Title: STARD10 – START domain-containing protein 10 in Homo sapiens (entries 1 to 167 of 334)

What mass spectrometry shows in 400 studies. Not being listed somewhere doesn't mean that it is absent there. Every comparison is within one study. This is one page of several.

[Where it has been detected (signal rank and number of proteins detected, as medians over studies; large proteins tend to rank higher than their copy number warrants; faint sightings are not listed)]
* BT-474 cells; rank 260 of 5800 (4 studies, 160 to 1500)
* MCF-7 cells; rank 370 of 4200 (36 studies, middle half 230 to 730)
* OE19 cells; rank 370 of 3200 (1 study)
* Caco-2 cells; rank 440 of 4500 (7 studies, 120 to 800)
* colon goblet cells; rank 540 of 6800 (1 study)
* SW1463 cells; rank 660 of 8600 (1 study)
* prostate cancer organoids; rank 640 of 7100 (1 study)
* pancreatic β-like cell spheroids; rank 400 of 2400 (1 study)
* semen; rank 360 of 1800 (1 study)
* placenta barrier model; rank 760 of 7000 (1 study)
* TT cells; rank 840 of 8100 (1 study)
* choroid plexus organoids; rank 780 of 6300 (1 study)
* breast tumor; rank 650 of 4100 (7 studies, 370 to 2100)
* colon organoids; rank 720 of 4800 (2 studies, 660 to 780)
* transplanted colon organoids; rank 720 of 4700 (1 study)
* exocrine pancreas; rank 820 of 5800 (2 studies, 580 to 1100)
* patient-derived tumoroids; rank 880 of 6600 (1 study)
* Caco-2 cells (Homo sapiens with Severe acute respiratory syndrome coronavirus 2); rank 790 of 5100 (4 studies, 370 to 1000)
* colorectal adenoma; rank 800 of 5200 (2 studies, 750 to 850)
* primary hepatocytes; rank 790 of 4900 (3 studies, 610 to 810)
* nasal secretions; rank 440 of 1400 (1 study)
* MDA-MB-415 cells; rank 750 of 4000 (1 study)
* tear fluid; rank 650 of 3000 (5 studies, 630 to 800)
* upper respiratory tract swabs (Homo sapiens with Severe acute respiratory syndrome coronavirus 2); rank 430 of 1200 (1 study)
* HT-29 cells; rank 1000 of 6800 (5 studies, 900 to 3100)
* rectal cancer; rank 790 of 4000 (1 study)
* bile; rank 570 of 2000 (2 studies, 390 to 740)
* SK-BR-3 cells; rank 980 of 5600 (3 studies, 500 to 1100)
* MCF7-TR cells; rank 490 of 1300 (1 study)
* nasal epithelium ALI culture (Homo sapiens with Severe acute respiratory syndrome coronavirus 2); rank 910 of 4300 (1 study)
* lung airway cells; rank 540 of 1500 (1 study)
* nasal epithelium ALI culture; rank 940 of 4300 (1 study)
* hepatocytes; rank 860 of 3500 (7 studies, 670 to 2100)
* NUGC cells; rank 690 of 2200 (1 study)
* hepatocyte spheroids; rank 840 of 3200 (3 studies, 610 to 1200)
* liver; rank 1000 of 4700 (20 studies, middle half 860 to 1200)
* VL-17A cells; rank 1200 of 6100 (1 study)
* MKN cells; rank 720 of 2200 (1 study)
* prostate cancer cells; rank 1600 of 9600 (1 study)
* 3D intestinal model (Homo sapiens with Entamoeba histolytica); rank 570 of 1200 (1 study)
* liver metastasis; rank 1400 of 7000 (1 study)
* jejunal enteroids; rank 1300 of 6700 (1 study)
* LS180 cells; rank 1700 of 11000 (1 study)
* pancreatic duct-like organoids; rank 1200 of 5200 (2 studies, 1100 to 1300)
* skin tumor; rank 1400 of 6500 (1 study)
* articular chondrocytes; rank 1500 of 7200 (1 study)
* adrenal medulla; rank 860 of 2400 (1 study)
* mammary epithelial and breast cancer cell lines; rank 1100 of 4300 (1 study)
* skin; rank 1200 of 4500 (4 studies, 690 to 2500)
* T47D cells; rank 1300 of 4800 (7 studies, 820 to 2000)
* MFM223 and MDA-MB-231 cells; rank 1600 of 6900 (1 study)
* MCF7 and T47D cells; rank 1600 of 7400 (1 study)
* GP2d cells; rank 1500 of 6200 (1 study)
* pancreatic islets; rank 1300 of 4700 (3 studies, 710 to 2200)
* HepG2 cells; rank 1500 of 6200 (19 studies, middle half 1200 to 2200)
* metastatic pancreatic ductal adenocarcinoma tumor; rank 1600 of 7000 (1 study)
* NCI-H660 cells; rank 1900 of 9500 (1 study)
* stratum corneum; rank 1200 of 3500 (1 study)
* 3D intestinal model; rank 660 of 1100 (1 study)
* honeycomb cyst airway; rank 1200 of 3500 (1 study)
* liver microtissues; rank 750 of 1300 (1 study)
* jejunal mucosa; rank 1700 of 6400 (1 study)
* prostate tumor orthograft (Homo sapiens with Mus musculus); rank 1200 of 3100 (1 study)
* C3A cells; rank 1200 of 3400 (1 study)
* organotypic epidermis; rank 1700 of 6700 (1 study)
* kidney tubules; rank 1500 of 5000 (1 study)
* pancreas; rank 1300 of 3600 (6 studies, 230 to 1700)
* colorectal tumor; rank 1500 of 5100 (4 studies, 580 to 1900)
* tear fluid and conjunctival cells; rank 730 of 1100 (1 study)
* colon mucosa; rank 1400 of 3700 (4 studies, 1200 to 2100)
* NCI-H292 cells; rank 1700 of 6000 (1 study)
* sperm; rank 1300 of 3300 (8 studies, middle half 1200 to 1500)
* adrenal gland; rank 1800 of 6300 (3 studies, 910 to 2500)
* MKN45 cells; rank 1100 of 2400 (1 study)
* skin organoid epidermis; rank 1900 of 7100 (1 study)
* trophoblast stem cells; rank 1700 of 5200 (2 studies, 900 to 2400)
* HepaRG cells; rank 1100 of 2200 (3 studies, 1000 to 1300)
* ocular surface; rank 920 of 1600 (1 study)
* small airway; rank 1200 of 2600 (1 study)
* mammary xenograft tumor (Homo sapiens with Mus musculus); rank 2100 of 8100 (1 study)
* HepAD38 cells; rank 1600 of 4400 (1 study)
* air-liquid interface bronchial epithelial cultures (Homo sapiens with Rhinovirus C); rank 1100 of 1900 (1 study)
* liver spheroids; rank 1500 of 3600 (2 studies, 890 to 2000)
* colon; rank 1600 of 4300 (6 studies, 930 to 2600)
* epidermis; rank 1300 of 2600 (1 study)
* intestinal organoid monolayers (Homo sapiens with microbial community); rank 2000 of 6300 (1 study)
* placenta; rank 1300 of 2500 (1 study)
* COR-L24 cells; rank 2300 of 8500 (1 study)
* Huh7 cells; rank 2300 of 8200 (5 studies, 1400 to 4200)
* exocrine pancreas parenchyma; rank 2000 of 5900 (1 study)
* pancreatic tumor; rank 2300 of 7600 (3 studies, 1600 to 3200)
* Merkel cell carcinoma xenograft tumor (Homo sapiens with Mus musculus); rank 2700 of 11000 (1 study)
* esophagus; rank 1800 of 4600 (4 studies, 1200 to 2300)
* NUGC-4 cells; rank 1300 of 2300 (1 study)
* bronchoalveolar lavage fluid; rank 1500 of 3200 (2 studies, 590 to 2500)
* jejunal enterocytes; rank 2100 of 6200 (1 study)
* lung; rank 2300 of 7300 (4 studies, 1500 to 3100)
* stem cell-derived islets; rank 1900 of 4700 (1 study)
* breast; rank 2300 of 6600 (2 studies, 2100 to 2500)
* keratinocytes; rank 2000 of 4900 (1 study)
* gastric cancer cell lines; rank 2500 of 7500 (1 study)
* head and neck squamous cell carcinoma tumor; rank 2800 of 9200 (1 study)
* oral squamous cell carcinoma; rank 2000 of 4600 (1 study)
* RERF-LC-KJ cells; rank 1700 of 3300 (1 study)
* metastatic tumor; rank 1400 of 2100 (1 study)
* DLD-1 cells; rank 2400 of 6600 (5 studies, 1500 to 4900)
* soleus muscle; rank 1800 of 3600 (1 study)
* kidney organoids; rank 1800 of 3500 (1 study)
* lung adenocarcinoma cells; rank 2600 of 7100 (2 studies, 2000 to 3100)
* LS174T cells; rank 2100 of 4700 (2 studies, 2000 to 2300)
* embryoid bodies; rank 2900 of 8900 (1 study)
* PeTa cells; rank 1900 of 3700 (1 study)
* H441 cells; rank 2800 of 7700 (2 studies, 2400 to 3200)
* EGI-1 cells; rank 2400 of 5800 (1 study)
* EBC-1 cells; rank 2700 of 7100 (1 study)
* enteroids; rank 2500 of 6300 (1 study)
* pheochromocytoma cells; rank 2000 of 3600 (1 study)
* lung tumor; rank 2500 of 5700 (4 studies, 1600 to 4600)
* bronchial epithelial cells; rank 2300 of 4600 (2 studies, 1600 to 2900)
* pancreatic neuroendocrine neoplasm; rank 2800 of 7000 (1 study)
* cerebellum; rank 2100 of 3800 (2 studies, 1900 to 2300)
* HCC1937 cells; rank 2200 of 4100 (1 study)
* hepatic progenitor cells; rank 2000 of 3400 (1 study)
* uterine fluid; rank 1700 of 2400 (1 study)
* Calu-3 cells (Homo sapiens with Severe acute respiratory syndrome coronavirus 2); rank 2900 of 7400 (4 studies, 1900 to 3600)
* olfactory bulb; rank 2000 of 3300 (1 study)
* SW620 cells; rank 2800 of 6700 (4 studies, 1700 to 4200)
* LS1034 cells; rank 3000 of 7900 (1 study)
* left atrium; rank 2500 of 5300 (1 study)
* induced hepatocytes; rank 2700 of 5900 (1 study)
* kidney tubulointerstitium; rank 2900 of 6800 (1 study)
* WaGa cells (Homo sapiens with Merkel cell polyomavirus); rank 2300 of 4200 (1 study)
* thyroid gland; rank 2300 of 4100 (2 studies, 1900 to 2600)
* colorectal cancer organoids; rank 2800 of 6200 (3 studies, 570 to 3000)
* KM12C cells; rank 2900 of 6800 (1 study)
* pancreatic tumor epithelium; rank 2000 of 3200 (1 study)
* MKL-1 cells (Homo sapiens with Merkel cell polyomavirus); rank 2200 of 3900 (1 study)
* pancreatic cancer cell lines; rank 2100 of 3500 (1 study)
* VCaP cells; rank 2900 of 6300 (2 studies, 2200 to 3500)
* ABC-1 cells; rank 2100 of 3300 (1 study)
* parietal cortex; rank 2200 of 3700 (1 study)
* temporal cortex; rank 2400 of 4300 (1 study)
* substantia nigra; rank 2600 of 5000 (2 studies, 2100 to 3100)
* MDA-MB-231-LM2 cells; rank 2800 of 5600 (1 study)
* thoracic aorta; rank 3100 of 6800 (1 study)
* intestinal epithelial cell monolayers; rank 2800 of 5500 (1 study)
* ovarian tumor; rank 3300 of 7300 (3 studies, 3100 to 3700)
* Huh7 cells (Homo sapiens with Severe acute respiratory syndrome coronavirus 2); rank 2500 of 4200 (1 study)
* right atrium; rank 2800 of 5200 (2 studies, 2400 to 3200)
* heart; rank 2600 of 4200 (1 study)
* MCF10A cells; rank 3000 of 5600 (3 studies, 1400 to 4500)
* JSQ-3 cells; rank 2300 of 3300 (1 study)
* hippocampus; rank 2800 of 4800 (1 study)
* brainstem; rank 2600 of 4000 (1 study)
* occipital cortex; rank 2500 of 3800 (1 study)
* medulloblastoma; rank 3700 of 8200 (1 study)
* cardiac organoids; rank 3300 of 6600 (1 study)
* HPAF-II cells; rank 2900 of 4900 (1 study)
* medulloblastoma tumor; rank 3700 of 8300 (1 study)
* LP-1 cells; rank 3700 of 8100 (1 study)
* H460 cells; rank 3400 of 6500 (1 study)
* 22Rv1 cells; rank 2900 of 4900 (3 studies, 840 to 3300)
* 451Lu cells; rank 2600 of 4000 (1 study)
* MDA-MB-468 cells; rank 3400 of 6700 (3 studies, 1600 to 3700)
* KM12SM cells; rank 3400 of 6700 (1 study)
* SK-N-BE(2) cells; rank 3600 of 7600 (1 study)
* CaOV3 cells; rank 3000 of 5000 (1 study)